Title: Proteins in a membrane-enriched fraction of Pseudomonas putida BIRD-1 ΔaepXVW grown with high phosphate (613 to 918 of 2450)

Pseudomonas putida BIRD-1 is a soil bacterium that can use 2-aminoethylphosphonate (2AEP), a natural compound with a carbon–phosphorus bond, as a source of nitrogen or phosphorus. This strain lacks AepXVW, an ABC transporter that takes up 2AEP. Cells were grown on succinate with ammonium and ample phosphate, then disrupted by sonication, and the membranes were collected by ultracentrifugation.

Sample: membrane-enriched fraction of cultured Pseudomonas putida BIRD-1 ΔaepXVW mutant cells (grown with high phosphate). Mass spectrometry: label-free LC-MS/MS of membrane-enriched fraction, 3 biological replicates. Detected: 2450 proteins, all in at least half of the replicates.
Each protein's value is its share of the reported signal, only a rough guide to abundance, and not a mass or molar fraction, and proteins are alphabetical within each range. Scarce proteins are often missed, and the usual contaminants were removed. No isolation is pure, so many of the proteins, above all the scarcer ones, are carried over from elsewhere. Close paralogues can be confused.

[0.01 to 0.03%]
gene	protein
ahpC	
apt	
asd	
astB	
atpC	
atpH	
bdhA	
betB	
cafA	
ccoO	
ccoP	
cheV_2	
cobW	
colR	
cps5B	
csuC	
cyaA	
cyoA	
cysG	
dapA_2	
dnaJ	
envZ	
era	
est	
fabG_3	
ffh	
fliM	
ftsE	
glnD	
gltD	
gpsA	
groES	
gshA	
gshB	
hemC	
hfq	
hisD	
hprA	
hsdM	
hupA	
hupN	
ileS	
ispG	
kdsA_2	
lepB	
ligA	
lpxD	
lysA_2	
mnmA	
mnmE	
mutS	
nrdB	
obgE	
parB	
parE	
pcaR	
pcnB	
pgl	
phoU	
phrB	
pntB	
ppnK	
PPUBIRD1_0139	Electron transport protein SCO1/SenC
PPUBIRD1_0148	Periplasmic solute binding protein
PPUBIRD1_0157	Diguanylate cyclase
PPUBIRD1_0168	Putative lipoprotein
PPUBIRD1_0233	CBS domain-containing protein
PPUBIRD1_0238	Putative signal transduction protein
PPUBIRD1_0251	Cystine transporter subunit
PPUBIRD1_0252	Serine O-acetyltransferase
PPUBIRD1_0271	S1 RNA-binding domain-containing protein
PPUBIRD1_0290	Two component, sigma54 specific, transcriptional regulator, Fis family
PPUBIRD1_0309	ABC transporter related protein
PPUBIRD1_0323	Glycine betaine/L-proline ABC transporter, ATP-binding subunit
PPUBIRD1_0367	Glutathione S-transferase domain-containing protein
PPUBIRD1_0423	Sensory box protein
PPUBIRD1_0456	Hypothetical protein, conserved
PPUBIRD1_0465	Histidine triad (HIT) protein
PPUBIRD1_0467	Hypothetical protein, conserved
PPUBIRD1_0551	Thioredoxin
PPUBIRD1_0592	Ethanolamine ammonia lyase large subunit
PPUBIRD1_0593	Ethanolamine transporter
PPUBIRD1_0624	LuxR family DNA-binding response regulator
PPUBIRD1_0632	Acetyl-CoA acetyltransferase
PPUBIRD1_0636	Heavy metal translocating P-type ATPase
PPUBIRD1_0650	Hypothetical protein, conserved
PPUBIRD1_0653	Bifunctional riboflavin kinase/FMN adenylyltransferase
PPUBIRD1_0747	DNA-3-methyladenine glycosylase II
PPUBIRD1_0749	MscS mechanosensitive ion channel
PPUBIRD1_0771	TPR repeat-containing protein PA4667
PPUBIRD1_0783	Hypothetical protein, conserved
PPUBIRD1_0789	NAD-dependent epimerase/dehydratase
PPUBIRD1_0802	Phospholipid/glycerol acyltransferase
PPUBIRD1_0814	Response regulator/TPR domain-containing protein
PPUBIRD1_0850	ABC transporter related protein
PPUBIRD1_0903	Cro/CI family transcriptional regulator
PPUBIRD1_0910	Nitrilase/cyanide hydratase and apolipoprotein N-acyltransferase
PPUBIRD1_0936	Extracellular solute-binding protein
PPUBIRD1_0965	Diguanylate cyclase/phosphodiesterase
PPUBIRD1_1010	KpsF/GutQ family protein
PPUBIRD1_1024	Hypothetical protein, conserved
PPUBIRD1_1071	DNA-binding transcriptional regulator HexR
PPUBIRD1_1108	Hypothetical protein, conserved
PPUBIRD1_1116	Two component, sigma54 specific, transcriptional regulator, Fis family
PPUBIRD1_1119	Polar amino acid ABC transporter, inner membrane subunit
PPUBIRD1_1137	OmpA/MotB domain-containing protein
PPUBIRD1_1160	Synthetase, putative
PPUBIRD1_1197	Diguanylate cyclase/phosphodiesterase with PAS/PAC and GAF sensor(s)
PPUBIRD1_1231	Hypothetical protein, conserved
PPUBIRD1_1270	Peptidase M48 Ste24p
PPUBIRD1_1357	ABC transporter related protein
PPUBIRD1_1359	Alpha/beta hydrolase fold project
PPUBIRD1_1396	Winged helix family two component transcriptional regulator
PPUBIRD1_1404	RNA-binding S4 domain-containing protein
PPUBIRD1_1423	Arginine N-succinyltransferase
PPUBIRD1_1463	Beta-ketoacyl-acyl-carrier-protein synthase I
PPUBIRD1_1476	N-acetyl neuramic acid synthetase NeuB
PPUBIRD1_1477	Thiamine pyrophosphate binding domain-containing protein
PPUBIRD1_1485	Glycosyl transferase family protein
PPUBIRD1_1541	Hydantoin racemase, putative
PPUBIRD1_1569	Chitin deacetylase
PPUBIRD1_1613	Antibiotic peptide synthase
PPUBIRD1_1640	Macrolide export ATP-binding/permease protein macB
PPUBIRD1_1647	Electron transfer flavoprotein-ubiquinone oxidoreductase
PPUBIRD1_1653	OmpA/MotB domain protein
PPUBIRD1_1698	TonB-dependent siderophore receptor
PPUBIRD1_1699	ABC transporter related protein
PPUBIRD1_1759	Methylcrotonoyl-CoA carboxylase beta chain
PPUBIRD1_1765	Trehalose synthase
PPUBIRD1_1771	Hypothetical protein, conserved
PPUBIRD1_1778	Glucose-6-phosphate 1-dehydrogenase
PPUBIRD1_1786	Allantoate amidohydrolase
PPUBIRD1_1807	Translation initiation factor IF-1
PPUBIRD1_1823	Hypothetical protein, conserved
PPUBIRD1_1836	Choline/carnitine/betaine transporter family protein
PPUBIRD1_1977	Hypothetical protein, conserved
PPUBIRD1_1979	ABC transporter related protein
PPUBIRD1_1981	Hypothetical protein, conserved
PPUBIRD1_1985	L-ornithine N5-oxygenase
PPUBIRD1_1997	Hypothetical protein, conserved
PPUBIRD1_2007	3-hydroxybutyryl-CoA dehydrogenase
PPUBIRD1_2048	Hypothetical protein, conserved
PPUBIRD1_2137	GntR family transcriptional regulator
PPUBIRD1_2179	Hypothetical protein, conserved
PPUBIRD1_2207	Efflux transporter, RND family, MFP subunit
PPUBIRD1_2210	RND efflux system outer membrane lipoprotein
PPUBIRD1_2342	Bacteriophage N4 receptor, outer membrane subunit
PPUBIRD1_2367	Sensor histidine kinase
PPUBIRD1_2369	Integral membrane sensor signal transduction histidine kinase
PPUBIRD1_2370	Two component, sigma54 specific, transcriptional regulator, Fis family
PPUBIRD1_2384	Alpha/beta hydrolase fold project
PPUBIRD1_2426	TonB-dependent siderophore receptor
PPUBIRD1_2433	GTP cyclohydrolase folE2
PPUBIRD1_2553	TenA family transcription regulator
PPUBIRD1_2577	Outer membrane ferric siderophore receptor, putative
PPUBIRD1_2593	Glycosyl transferase, group 1
PPUBIRD1_2594	Hypothetical protein, conserved
PPUBIRD1_2604	UDP-glucose 4-epimerase
PPUBIRD1_2657	Nitrilase/cyanide hydratase and apolipoprotein N-acyltransferase
PPUBIRD1_2698	Short chain dehydrogenase/reductase family oxidoreductase
PPUBIRD1_2803	Amidase
PPUBIRD1_2835	Acyl-homoserine lactone acylase pvdQ
PPUBIRD1_2844	GCN5-related N-acetyltransferase
PPUBIRD1_2845	Exonuclease III
PPUBIRD1_2874	Methyl-accepting chemotaxis sensory transducer
PPUBIRD1_2986	Hypothetical protein, conserved
PPUBIRD1_3122	4-hydroxyphenylpyruvate dioxygenase
PPUBIRD1_3146	Glutathione S-transferase family protein
PPUBIRD1_3179	GAF domain/GGDEF domain-containing protein
PPUBIRD1_3216	Hypothetical protein, conserved
PPUBIRD1_3336	Hypothetical protein, conserved
PPUBIRD1_3350	Aconitate hydratase
PPUBIRD1_3355	Hypothetical protein, conserved
PPUBIRD1_3368	ABC transporter ATP-binding protein
PPUBIRD1_3377	Acyl-CoA thioesterase-like protein
PPUBIRD1_3378	CHAD domain-containing protein
PPUBIRD1_3379	Hypothetical protein, conserved
PPUBIRD1_3380	Patatin
PPUBIRD1_3388	Bifunctional protein folD 1
PPUBIRD1_3416	Peptidase M24
PPUBIRD1_3462	Hypothetical protein, conserved
PPUBIRD1_3521	ABC transporter ATP-binding protein
PPUBIRD1_3548	Hypothetical protein, conserved
PPUBIRD1_3554	D-alanyl-D-alanine carboxypeptidase/D-alanyl-D-alanine-endopeptidase
PPUBIRD1_3573	Putative phosphotransferase
PPUBIRD1_3630	Hypothetical protein, conserved
PPUBIRD1_3632	RND efflux transporter
PPUBIRD1_3681	UbiE/COQ5 family methyltransferase
PPUBIRD1_3699	Putative lipoprotein
PPUBIRD1_3707	3-oxoacyl-[acyl-carrier-protein] synthase II
PPUBIRD1_3715	Signal peptide peptidase SppA, 36K type
PPUBIRD1_3722	3-deoxy-manno-octulosonate cytidylyltransferase
PPUBIRD1_3730	ABC transporter ATP-binding protein
PPUBIRD1_3731	Glutathione S-transferase domain-containing protein
PPUBIRD1_3737	Hypothetical protein, conserved
PPUBIRD1_3739	Hypothetical protein, conserved
PPUBIRD1_3741	Glutathione peroxidase
PPUBIRD1_3743	Uncharacterized aminotransferase yfbQ
PPUBIRD1_3749	Phospho-2-dehydro-3-deoxyheptonate aldolase
PPUBIRD1_3766	Enoyl-CoA hydratase
PPUBIRD1_3773	Hypothetical protein, conserved
PPUBIRD1_3785	N5-glutamine S-adenosyl-L-methionine-dependent methyltransferase
PPUBIRD1_3786	Isochorismatase superfamily hydrolase
PPUBIRD1_3791	Glutathione S-transferase family protein
PPUBIRD1_3831	Glycosyl transferases group 1-like protein
PPUBIRD1_3835	Glycosyltransferases involved in cell wall biogenesis
PPUBIRD1_3836	
PPUBIRD1_3850	Short chain dehydrogenase
PPUBIRD1_3852	Sensory box protein/GGDEF family protein
PPUBIRD1_3896	HAD family hydrolase
PPUBIRD1_3956	Glucose-methanol-choline oxidoreductase
PPUBIRD1_3967	D-isomer specific 2-hydroxyacid dehydrogenase, NAD-binding protein
PPUBIRD1_3970	Alkyl hydroperoxide reductase/thiol specific antioxidant/ Mal allergen
PPUBIRD1_3985	Hypothetical protein, conserved
PPUBIRD1_4027	Hypothetical protein, conserved
PPUBIRD1_4041	Putative lipoprotein
PPUBIRD1_4060	Hypothetical protein, conserved
PPUBIRD1_4066	Chemotaxis response regulator protein-glutamate methylesterase of group 3 operon
PPUBIRD1_4134	Hypothetical protein, conserved
PPUBIRD1_4145	Enoyl-CoA hydratase/isomerase
PPUBIRD1_4160	Major facilitator superfamily metabolite/H(+) symporter
PPUBIRD1_4191	Methyl-accepting chemotaxis sensory transducer
PPUBIRD1_4204	Pyridoxamine 5-phosphate oxidase-related, FMN-binding protein
PPUBIRD1_4209	MscS mechanosensitive ion channel
PPUBIRD1_4214	Hypothetical protein, conserved
PPUBIRD1_4215	Glutathione S-transferase domain-containing protein
PPUBIRD1_4250	AFG1 family ATPase
PPUBIRD1_4298	2-hydroxyacid dehydrogenase
PPUBIRD1_4316	Homogentisate 1,2-dioxygenase
PPUBIRD1_4335	Cobalamin synthesis protein, P47K
PPUBIRD1_4342	Oxidoreductase FAD/NAD(P)-binding subunit
PPUBIRD1_4368	OmpA/MotB domain protein
PPUBIRD1_4386	Hypothetical protein, conserved
PPUBIRD1_4389	Periplasmic binding protein
PPUBIRD1_4392	Aspartate aminotransferase
PPUBIRD1_4403	Acetyl-coenzyme A synthetase 2
PPUBIRD1_4522	DEAD/DEAH box helicase domain-containing protein
PPUBIRD1_4546	Hypothetical protein, conserved
PPUBIRD1_4559	AsnC family transcriptional regulator
PPUBIRD1_4600	MaoC domain-containing protein
PPUBIRD1_4621	SPFH domain-containing protein/band 7 family protein
PPUBIRD1_4629	Inner-membrane translocator
PPUBIRD1_4631	ABC transporter related protein
PPUBIRD1_4632	ABC transporter related protein
PPUBIRD1_4644	Hypothetical protein, conserved
PPUBIRD1_4649	Short chain dehydrogenase/reductase family oxidoreductase
PPUBIRD1_4668	23S rRNA (guanosine-2-O-)-methyltransferase rlmB
PPUBIRD1_4693	Metal-dependent hydrolase HDOD
PPUBIRD1_4714	FAD dependent oxidoreductase
PPUBIRD1_4715	Aldo/keto reductase
PPUBIRD1_4720	Toluene tolerance protein
PPUBIRD1_4722	Hypothetical protein, conserved
PPUBIRD1_4762	5,10-methylenetetrahydrofolate reductase
PPUBIRD1_4767	Hypothetical protein, conserved
PPUBIRD1_4792	Poly(3-hydroxyalkanoate) depolymerase
PPUBIRD1_4801	Probable ubiquinone biosynthesis protein ubiB
PPUBIRD1_4828	Hypothetical protein, conserved
PPUBIRD1_4843	Rhodanese domain-containing protein
PPUBIRD1_4853	Choline dehydrogenase
PPUBIRD1_4879	Sporulation domain protein
PPUBIRD1_4884	Pyrroline-5-carboxylate reductase
PPUBIRD1_4900	Signal recognition particle-docking protein FtsY
PPUBIRD1_4903	Peptidase M16 domain protein
PPUBIRD1_4910	Aldehyde dehydrogenase
PPUBIRD1_4969	Efflux transporter, RND family, MFP subunit
PPUBIRD1_5006	Alcohol dehydrogenase
PPUBIRD1_5024	Hypothetical protein, conserved
PPUBIRD1_5052	Aldehyde dehydrogenase family protein
PPUBIRD1_5067	FAD dependent oxidoreductase
PPUBIRD1_5077	Extracellular solute-binding protein
PPUBIRD1_5079	Bifunctional phosphopantothenoylcysteine decarboxylase/phosphopantothenate synthase
PPUBIRD1_5088	Hypothetical protein, conserved
PPUBIRD1_5104	Putative signal transduction protein
PPUBIRD1_5116	Response regulator receiver protein
prfB	
prfC	
pssA_2	
purK	
pyrD	
pyrE	
pyrH	
rhdA	
rhlB	
ribD	
rpmF	
rpoN	
rpoS	
rpoX	
rpsO	
rpsT	
sdhC	
sdhD	
serB	
speA	
sthA	
thiG	
tonB	
topA	
trkA	
trpA	
trpD	
trpG	
ttg2A	
ttg2C	
uvrB	
uvrD	